**Sus scrofa CHD3 (DNA helicase)**

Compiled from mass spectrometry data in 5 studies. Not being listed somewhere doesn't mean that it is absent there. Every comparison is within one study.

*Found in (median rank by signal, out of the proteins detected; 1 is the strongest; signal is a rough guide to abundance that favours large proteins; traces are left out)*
  granulosa cells  #660 of 3700 (2 studies, 540 to 790)
  sperm  #650 of 1700 (1 study)
  sperm  #970 of 1800 (1 study)
  endometrium  #3500 of 5100 (1 study)